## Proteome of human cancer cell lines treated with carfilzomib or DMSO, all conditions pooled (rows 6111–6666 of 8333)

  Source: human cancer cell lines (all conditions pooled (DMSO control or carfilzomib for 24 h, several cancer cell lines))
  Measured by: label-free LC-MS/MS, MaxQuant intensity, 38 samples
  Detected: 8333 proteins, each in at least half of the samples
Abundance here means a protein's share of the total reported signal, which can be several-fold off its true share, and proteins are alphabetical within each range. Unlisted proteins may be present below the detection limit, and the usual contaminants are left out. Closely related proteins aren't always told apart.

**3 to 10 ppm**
PRA1 family protein (A6NM71); ABAT [P80404]; ABCA2 [Q9BZC7]; ABCC3 [O15438]; ABHD15 [Q6UXT9]; ABHD4 [Q8TB40]; ABL2 [P42684]; ABO [P16442]; ACTR6 [Q9GZN1]; ACTR8 [Q9H981]; ADAP1 [O75689]; ADCY7 [P51828]; AGFG2 [O95081]; AHDC1 [Q5TGY3]; AKR1C1 [Q04828]; ALDH3A1 [P30838]; ALG12 [Q9BV10]; ALKBH2 [Q6NS38]; ALKBH7 [Q9BT30]; ALKBH8 [Q96BT7]; AMACR [Q9UHK6]; AMMECR1L [Q6DCA0]; AMPD3 [Q01432]; ANAPC10 [Q9UM13]; ANGEL1 [Q9UNK9]; ANKRD11 [Q6UB99]; ANKRD39 [Q53RE8]; ANTXR2 [P58335]; AP1S2 [P56377]; AP1S3 [Q96PC3].
AP3M2 [P53677]; AP3S2 [P59780]; AP4B1 [Q9Y6B7]; APBB1IP [Q7Z5R6]; APC [P25054]; APPL2 [Q8NEU8]; ARHGAP15 [Q53QZ3]; ARHGAP25 [P42331]; ARHGAP32 [A7KAX9]; ARHGEF11 [O15085]; ARHGEF17 [Q96PE2]; ARHGEF28 [Q8N1W1]; ARID3B [Q8IVW6]; ARL14EP [Q8N8R7]; ARRDC1 [Q8N5I2]; ARSD [P51689]; ASPHD1 [Q5U4P2]; ATG101 [Q9BSB4]; ATL1 [Q8WXF7]; ATP13A2 [Q9NQ11]; ATP8B1 [O43520]; ATP9A [O75110]; ATP9B [O43861]; AURKAIP1 [Q9NWT8]; AVEN [Q9NQS1]; B3GLCT [Q6Y288]; B4GALNT1 [Q00973]; BAP1 [Q92560]; BCAR3 [O75815]; BCAT1 [P54687].
BCL7B [Q9BQE9]; BCL7C [Q8WUZ0]; BCL9L [Q86UU0]; BCR [P11274]; BDH2 [Q9BUT1]; BEND3 [Q5T5X7]; BIRC2 [Q13490]; BIRC5 [O15392]; BLNK [Q8WV28]; BLOC1S1 [P78537]; BLOC1S4 [Q9NUP1]; BLOC1S5 [Q8TDH9]; BLTP3A [Q6BDS2]; BMP2K [Q9NSY1]; BOLA1 [Q9Y3E2]; BOLA3 [Q53S33]; BORCS5 [Q969J3]; BRAP [Q7Z569]; BRF2 [Q9HAW0]; BSPRY [Q5W0U4]; C15orf39 [Q6ZRI6]; C15orf40 [Q8WUR7]; C1orf122 [Q6ZSJ8]; C2CD2 [Q9Y426]; CABIN1 [Q9Y6J0]; CACNA2D1 [P54289]; CADM1 [Q9BY67]; CAMSAP1 [Q5T5Y3]; CAPN5 [O15484]; CASTOR2 [A6NHX0].
CBX6 [O95503]; CC2D2A [Q9P2K1]; CCDC85B [Q15834]; CCPG1 [Q9ULG6]; CD70 [P32970]; CD99L2 [Q8TCZ2]; CDC37L1 [Q7L3B6]; CDK10 [Q15131]; CDK2AP1/CDK2AP2 [O14519]; CDS1 [Q92903]; CENPA [P49450]; CENPO [Q9BU64]; CENPS [Q8N2Z9]; CEP152 [O94986]; CEP170B [Q9Y4F5]; CEP76 [Q8TAP6]; CEP85 [Q6P2H3]; CFAP36 [Q96G28]; CHDH [Q8NE62]; CHKB [Q9Y259]; CHPT1 [Q8WUD6]; CHST12 [Q9NRB3]; CHST3 [Q7LGC8]; CKAP2L [Q8IYA6]; CLDN3 [O15551]; CLEC16A [Q2KHT3]; CLIP4 [Q8N3C7]; CMTM4 [Q8IZR5]; CNIH1 [O95406]; CNKSR1 [Q969H4].
CNOT8 [Q9UFF9]; COBLL1 [Q53SF7]; CORO2A [Q92828]; CPEB4/CPEB2 [Q17RY0]; CPNE8 [Q86YQ8]; CPS1 [P31327]; CRBN [Q96SW2]; CROT [Q9UKG9]; CRTC2 [Q53ET0]; CSNK1G3 [Q9Y6M4]; CTBS [Q01459]; CTSH [P09668]; CYTH3 [O43739]; DAP [P51397]; DCAF5 [Q96JK2]; DCP2 [Q8IU60]; DCTN6 [O00399]; DDHD2 [O94830]; DDR1 [Q08345]; DENND1A [Q8TEH3]; DENND1C [Q8IV53]; DENND3 [A2RUS2]; DGKA [P23743]; DIP2A [Q14689]; DMAC2 [Q9NW81]; DMD [P11532]; DNAJC15 [Q9Y5T4]; DNM1 [Q05193]; DOCK10 [Q96BY6]; DOCK4 [Q8N1I0].
DOCK9 [Q9BZ29]; DPY19L4 [Q7Z388]; DTL [Q9NZJ0]; DTNB [O60941]; DVL1P1/DVL1 [P54792]; DXO [O77932]; EBAG9 [O00559]; EDEM1 [Q92611]; EDRF1 [Q3B7T1]; EFNB2 [P52799]; EHD3 [Q9NZN3]; EIF1AD [Q8N9N8]; ELF3 [P78545]; ELP4 [Q96EB1]; ELP5 [Q8TE02]; EMB [Q6PCB8]; EPHX4 [Q8IUS5]; ESRP2 [Q9H6T0]; ETV3 [P41162]; EVI5 [O60447]; FA2H [Q7L5A8]; FADS3 [Q9Y5Q0]; FAS [P25445]; FBXL15 [Q9H469]; FBXO4 [Q9UKT5]; FBXO9 [Q9UK97]; FGD4 [Q96M96]; FGFR1OP2 [Q9NVK5]; FIRRM [Q9NSG2]; FMNL3 [Q8IVF7].
FNIP1 [Q8TF40]; FOXRED2 [Q8IWF2]; FPGT [O14772]; FRMD4A [Q9P2Q2]; FRMD8 [Q9BZ67]; G0S2 [P27469]; GALC [P54803]; GAS2L3 [Q86XJ1]; GBA2 [Q9HCG7]; GDF15 [Q99988]; GEMIN6 [Q8WXD5]; GEN1 [Q17RS7]; GGA3 [Q9NZ52]; GLCE [O94923]; GLUL [P15104]; GMEB2 [Q9UKD1]; GNG7 [O60262]; GOLGA7 [Q7Z5G4]; GPATCH1 [Q9BRR8]; GPC4 [O75487]; GPRASP3 [Q6PI77]; GPS2 [Q13227]; GPSM1 [Q86YR5]; GPX3/GPX6/GPX5 [P22352]; GRB7 [Q14451]; GSKIP [Q9P0R6]; GSTCD [Q8NEC7]; GSTM1 [P09488]; GSTT1 [P30711]; GTSF1 [Q8WW33].
HAUS3 [Q68CZ6]; HAUS7 [Q99871]; HDGFL3 [Q9Y3E1]; HEATR5A [Q86XA9]; HECA [Q9UBI9]; HEMK2 [Q9Y5N5]; HMGXB4 [Q9UGU5]; ICA1 [Q05084]; IDUA [P35475]; IFIT1 [P09914]; IFT80/TRIM59 [Q9P2H3]; IL17RA [Q96F46]; INIP [Q9NRY2]; INPP4B [O15327]; INPP5F [Q9Y2H2]; IQCB1 [Q15051]; IRAG2 [Q12912]; IRF9 [Q00978]; ITFG1 [F5GXC5]; ITPR1 [Q14643]; ITPRIPL2 [Q3MIP1]; IVL [P07476]; JMY [Q8N9B5]; JTB [O76095]; JUND [P17535]; KAT6A [Q92794]; KCTD9 [Q7L273]; KDELR3 [O43731]; KDM1B [Q8NB78]; KDM2B [Q8NHM5].
KHDRBS3 [O75525]; KLC4 [Q9NSK0]; KLF16 [Q9BXK1]; KLHDC10 [Q6PID8]; KLHL11 [Q9NVR0]; KLHL26 [Q53HC5]; KMT2C [Q8NEZ4]; KRIT1 [O00522]; KYAT1 [Q16773]; LCA5 [Q86VQ0]; LCMT2 [O60294]; LCORL [Q8N3X6]; LIG4 [P49917]; LIN54 [Q6MZP7]; LIPT2 [A6NK58]; LMCD1 [Q9NZU5]; LMF1 [Q96S06]; LOXL2 [Q9Y4K0]; LRP10 [Q7Z4F1]; LRRK1 [Q38SD2]; MAGED1 [Q9Y5V3]; MAGOHB [Q96A72]; MANBA [O00462]; MAP4K1 [Q92918]; MAP4K5 [Q9Y4K4]; MAPK9 [P45984]; MARCHF7 [Q9H992]; MB21D2 [Q8IYB1]; MBNL2 [Q5VZF2]; MBOAT1 [Q6ZNC8].
MBTPS1 [Q14703]; MCAM [P43121]; MCEE [Q96PE7]; MDK [P21741]; MED10 [Q9BTT4]; MED18 [Q9BUE0]; MED28 [Q9H204]; MED6 [O75586]; MEF2C/MEF2A [Q06413]; MELTF [P08582]; METTL15 [A6NJ78]; METTL17 [Q9H7H0]; MFSD8 [Q8NHS3]; MGRN1 [O60291]; MIEF1 [Q9NQG6]; MIGA1 [Q8NAN2]; MINDY1 [Q8N5J2]; MMAA [Q8IVH4]; MME [P08473]; MMP14 [P50281]; MMS22L [Q6ZRQ5]; MOCOS [Q96EN8]; MOSPD1 [Q9UJG1]; MPP1 [Q00013]; MRPS18C [Q9Y3D5]; MSLN [Q13421]; MSRA [Q9UJ68]; MTARC1 [Q5VT66]; MTARC2 [Q969Z3]; MTCL1 [Q9Y4B5].
MTFMT [Q96DP5]; MTFR1 [Q15390]; MUC1 [A0A087WWM1]; MUTYH [Q9UIF7]; MYH6 [P13533]; MYO15B [Q96JP2]; MYPN [Q86TC9]; NAA80 [Q93015]; NBEAL1 [Q6ZS30]; NCCRP1 [Q6ZVX7]; NDFIP2 [Q9NV92]; NDUFAF5 [Q5TEU4]; NEBL [O76041]; NEO1 [Q92859]; NFATC3 [Q12968]; NFIA [Q12857]; NHLRC3 [Q5JS37]; NIPA2 [Q8N8Q9]; NOPCHAP1 [Q8N5I9]; NSL1 [Q96IY1]; NSUN6 [Q8TEA1]; NUAK2 [Q9H093]; NUBP1 [P53384]; NUBPL [Q8TB37]; NUDT15 [Q9NV35]; OARD1 [Q9Y530]; OGFRL1 [Q5TC84]; OLR1 [P78380]; OPA3 [Q9H6K4]; ORC6 [Q9Y5N6].
OSBPL10 [Q9BXB5]; OSTM1 [Q86WC4]; OTUD5 [Q96G74]; PAFAH2 [Q99487]; PAIP2 [Q9BPZ3]; PAN3 [Q58A45]; PANK2 [Q9BZ23]; PANK3 [Q9H999]; PCDH1 [Q08174]; PDCD7 [Q8N8D1]; PDCL [Q13371]; PDE5A [O76074]; PDP2 [Q9P2J9]; PEAK1 [Q9H792]; PER1 [O15534]; PGAP1 [Q75T13]; PHLDB2 [Q86SQ0]; PHYH [O14832]; PIF1 [Q9H611]; PIGM [Q9H3S5]; PIGX [Q8TBF5]; PIK3CG [P48736]; PIK3R1 [P27986]; PJA2 [O43164]; PLAAT2 [Q9NWW9]; PLXNC1 [O60486]; PLXND1 [Q9Y4D7]; PMF1 [Q6P1K2]; POGK [Q9P215]; POGLUT2 [Q6UW63].
POLE2 [P56282]; POLE4 [Q9NR33]; POLQ [O75417]; POLR3F [Q9H1D9]; POLR3G [O15318]; POMGNT1 [Q8WZA1]; POMT1 [Q9Y6A1]; PPT2 [Q9UMR5]; PRDM10 [Q9NQV6]; PRDM2 [Q13029]; PREX1 [Q8TCU6]; PRKAG2 [Q9UGJ0]; PRMT9 [Q6P2P2]; PROSER2 [Q86WR7]; PRR14L [Q5THK1]; PTBP2 [Q9UKA9]; PTOV1 [Q86YD1]; PTPRA [P18433]; PWWP2A [Q96N64]; R3HCC1 [Q9Y3T6]; RAB17 [Q9H0T7]; RAB33B [Q9H082]; RAB39B [Q96DA2]; RAB3B [P20337]; RABL2A/RABL2B [Q9UBK7]; RAD1 [O60671]; RAD51AP1 [Q96B01]; RAD54B [Q9Y620]; RANBP10 [Q6VN20]; RAPH1 [Q70E73].
RBMXL1 [Q96E39]; RDH10 [Q8IZV5]; RECQL4 [O94761]; REEP6 [Q96HR9]; RERE [Q9P2R6]; RFTN1 [Q14699]; RFX7 [Q2KHR2]; RGMB [Q6NW40]; RHBDD3 [Q9Y3P4]; RNASET2 [O00584]; RNF10 [Q8N5U6]; RNF139 [Q8WU17]; RNF149 [Q8NC42]; RNF6 [Q9Y252]; RNF7 [Q9UBF6]; ROBO1 [Q9Y6N7]; RPS6KA5 [O75582]; RUFY3 [Q7L099]; RYBP [Q8N488]; S100A14 [Q9HCY8]; S100A2 [P29034]; S100A9 [P06702]; SASH3 [O75995]; SATB2 [Q9UPW6]; SCEL [O95171]; SDHAF4 [Q5VUM1]; SDR39U1 [Q9NRG7]; SEC14L2 [O76054]; SEC22A [Q96IW7]; SELENOH [Q8IZQ5].
SEMA3C [Q99985]; SEMA4C [Q9C0C4]; SENP1 [Q9P0U3]; SENP5 [Q96HI0]; SEPSECS [Q9HD40]; SERPINB7 [O75635]; SESN1 [Q9Y6P5]; SGK3 [Q96BR1]; SIDT2 [Q8NBJ9]; SIGIRR [Q6IA17]; SIPA1L3 [O60292]; SKA1 [Q96BD8]; SKA2 [Q8WVK7]; SKA3 [Q8IX90]; SLC11A2 [P49281]; SLC12A6 [Q9UHW9]; SLC15A4 [Q8N697]; SLC20A2 [Q08357]; SLC25A29 [Q8N8R3]; SLC25A46 [Q96AG3]; SLC26A2 [P50443]; SLC2A6 [Q9UGQ3]; SLC31A1 [O15431]; SLC35A5 [Q9BS91]; SLC37A1 [P57057]; SLC44A4 [Q53GD3]; SLC7A11 [Q9UPY5]; SLFN11 [Q7Z7L1]; SMIM13 [P0DJ93]; SMUG1 [Q53HV7].
SMURF1 [Q9HCE7]; SNAPC4 [Q5SXM2]; SNTB1 [Q13884]; SNX7 [Q9UNH6]; SOS2 [Q07890]; SP110 [Q9HB58]; SPDL1 [Q96EA4]; SPIN1 [Q9Y657]; SRD5A3 [Q9H8P0]; SREBF2 [Q12772]; ST3GAL6 [Q9Y274]; STARD10 [Q9Y365]; STIM2 [Q9P246]; STK17B [O94768]; STS [P08842]; STXBP4 [Q6ZWJ1]; SULF2 [Q8IWU5]; SULT2B1 [O00204]; SURF2 [Q15527]; SVIP [Q8NHG7]; SYS1 [Q8N2H4]; SYTL2 [Q9HCH5]; TADA1 [Q96BN2]; TADA3 [O75528]; TAF1 [P21675]; TBC1D1 [Q86TI0]; TBC1D12 [O60347]; TBCEL [Q5QJ74]; TCAF2 [A6NFQ2]; TCEAL3/TCEAL6 [Q969E4].
TCTN3 [Q6NUS6]; TEAD4 [Q15561]; TENM3 [Q9P273]; TENT4B [Q8NDF8]; TERF1 [P54274]; TFDP1 [Q14186]; TFPT [P0C1Z6]; TGFBRAP1 [Q8WUH2]; THAP11 [Q96EK4]; THAP12 [O43422]; THTPA [Q9BU02]; TIMM10B [Q9Y5J6]; TIPIN [Q9BVW5]; TMBIM1 [Q969X1]; TMCO4 [Q5TGY1]; TMCO6 [Q96DC7]; TMEM120A [Q9BXJ8]; TMEM132A [Q24JP5]; TMEM164 [Q5U3C3]; TMEM168 [Q9H0V1]; TMEM184B [Q9Y519]; TMEM184C [Q9NVA4]; TMEM248 [Q9NWD8]; TMEM268 [Q5VZI3]; TMEM59 [Q9BXS4]; TMEM63C [Q9P1W3]; TMEM94 [Q12767]; TMEM9B [Q9NQ34]; TMUB2 [Q71RG4]; TNK1 [Q13470].
TPD52L1 [Q16890]; TRAF1 [Q13077]; TREX1 [Q9NSU2]; TRIM11 [Q96F44]; TRIM36 [Q9NQ86]; TRIM38 [O00635]; TRNAU1AP [Q9NX07]; TRPC4AP [Q8TEL6]; TSC1 [Q92574]; TTC14 [Q96N46]; TTC33 [Q6PID6]; TTL [Q8NG68]; UBASH3B [Q8TF42]; UEVLD [Q8IX04]; UPRT [Q96BW1]; UVSSA [Q2YD98]; VAMP4 [O75379]; VILL [O15195]; VPS37A [Q8NEZ2]; VRK3 [Q8IV63]; VSIR [Q9H7M9]; WARS2 [Q9UGM6]; WNK2 [Q9Y3S1]; WRAP73 [Q9P2S5]; WWOX [Q9NZC7]; XYLB [O75191]; YIPF6 [Q96EC8]; YJU2B [P13994]; ZBED5 [Q49AG3]; ZBTB10 [Q96DT7].
ZBTB9 [Q96C00]; ZCCHC17 [Q9NP64]; ZCCHC7 [Q8N3Z6]; ZDHHC3 [Q9NYG2]; ZDHHC6 [Q9H6R6]; ZER1 [Q7Z7L7]; ZFAND2A [Q8N6M9]; ZFAND5 [O76080]; ZFP36L1 [Q07352]; ZHX1 [Q9UKY1]; ZNF131 [P52739]; ZNF22 [P17026]; ZNF24 [P17028]; ZNF316 [A6NFI3]; ZNF48 [Q96MX3]; ZNF609 [O15014].